# Rattus norvegicus C4 (Complement C4) [P08649]

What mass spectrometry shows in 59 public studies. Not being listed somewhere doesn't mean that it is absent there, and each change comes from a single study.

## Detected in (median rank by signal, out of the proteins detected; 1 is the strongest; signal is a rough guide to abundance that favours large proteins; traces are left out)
- cerebrospinal fluid  rank 12 of 480 (1 study)
- blood serum  rank 20 of 660 (2 studies, 15 to 26)
- bronchoalveolar lavage fluid  rank 56 of 470 (1 study)
- blood plasma  rank 45 of 230 (3 studies, 31 to 86)
- cardiomyocyte-neuron co-culture  rank 250 of 2500 (1 study)
- cochlea  rank 240 of 2000 (1 study)
- periodontal ligament  rank 110 of 190 (1 study)
- heart left ventricle  rank 470 of 3400 (3 studies, 200 to 940)
- lung  rank 790 of 5100 (3 studies, 780 to 920)
- urine  rank 520 of 1900 (1 study)
- heart ventricle  rank 580 of 2100 (1 study)
- blood  rank 490 of 1400 (1 study)
- frontal cortex  rank 1100 of 6700 (1 study)
- skin  rank 430 of 780 (1 study)
- lateral septum  rank 1100 of 3800 (1 study)
- prostate  rank 1200 of 3900 (1 study)
- biotube graft  rank 750 of 1600 (1 study)
- heart  rank 880 of 2000 (9 studies, middle half 620 to 1300)
- liver  rank 1100 of 3300 (12 studies, middle half 720 to 1300)
- ovary  rank 1000 of 2400 (1 study)
- right ventricle  rank 680 of 1000 (1 study)
- spinal cord  rank 1800 of 6200 (3 studies, 1400 to 4800)
- testis  rank 1300 of 2900 (3 studies, 1200 to 3400)
- kidney  rank 1800 of 5100 (5 studies, 1500 to 2500)
- colon  rank 1100 of 1800 (1 study)
- skeletal muscle  rank 1300 of 2600 (2 studies, 1100 to 1600)
- spleen  rank 1400 of 2600 (1 study)
- cerebellum molecular layer  rank 2300 of 5100 (1 study)
- cerebellar white matter  rank 2300 of 4900 (1 study)
- trigeminal ganglion  rank 2300 of 4800 (1 study)
- brain  rank 1800 of 2800 (1 study)
- cardiomyocytes  rank 2900 of 5500 (1 study)
- glomerulus  rank 3400 of 6200 (1 study)
- nucleus accumbens  rank 3300 of 5900 (2 studies, 2300 to 4400)
- medial prefrontal cortex  rank 2900 of 4500 (1 study)
- heart primordium  rank 4100 of 7200 (1 study)
- primitive heart tube  rank 4900 of 7100 (1 study)

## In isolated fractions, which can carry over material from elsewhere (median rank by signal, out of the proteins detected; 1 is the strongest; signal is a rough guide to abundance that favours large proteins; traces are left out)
- adrenal cortex, extracellular matrix  rank 38 of 170 (1 study)
- urine, extracellular vesicles  rank 74 of 410 (1 study)
- right ventricle, mitochondria  rank 200 of 2500 (1 study)
- cultured neuronal cells, culture medium  rank 490 of 2900 (1 study)
- liver, microsomes  rank 770 of 5400 (1 study)
- frontal cortex, synaptosomes  rank 1800 of 6700 (1 study)

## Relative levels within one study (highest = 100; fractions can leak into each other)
- lung 100, heart 90, testis 55, skeletal muscle 47, down to brain 10
- lung 100, skeletal muscle 40, kidney 22, testis 14

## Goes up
- hearts of young Sprague-Dawley rats, males and females pooled | doxorubicin vs saline | 1.5-fold (n=6)
- hippocampus of young (1.5-month-old) male rats | NHE6 knockout vs wild type | 1.4-fold (n=7)
- hippocampus of 8.5-month-old male rats | NHE6 knockout vs wild type | 2.5-fold (n=7)
- lung tissue of rats | 6 h after oleic acid vs before treatment | 2.2-fold (n=3)
- lung tissue of rats | 24 h after oleic acid vs before treatment | 1.6-fold (n=3)
- spinal cord of adult Sprague-Dawley rats | cryoapplication spinal cord injury site vs intact (15 h) | 5-fold (n=2)

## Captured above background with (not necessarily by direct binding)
- anti-AKAP2 immunoprecipitations from primary rat cardiac fibroblasts | AKAP2 immunoprecipitation vs control IgG | 7.1-fold (n=3)

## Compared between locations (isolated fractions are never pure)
- femoral bone tissue of rats | defect callus with scaffold vs contralateral bone, diabetic rats, 21 days | 1.4-fold higher (n=4)
- Rattus norvegicus | kidney vs lung | 4.3-fold lower (n=8, technical repeats)
- Rattus norvegicus | liver vs brain | 4.4-fold higher (n=8, technical repeats)
- Rattus norvegicus | lung vs kidney | 4.2-fold higher (n=4)
- Rattus norvegicus | skeletal muscle vs liver, both fresh frozen | 3-fold lower (n=4)
- Rattus norvegicus | leg muscle vs kidney | 1.9-fold higher (n=4)
- Rattus norvegicus | testis vs liver, both fresh frozen | 2.8-fold lower (n=4)
- Rattus norvegicus | testis vs kidney | 1.6-fold lower (n=4)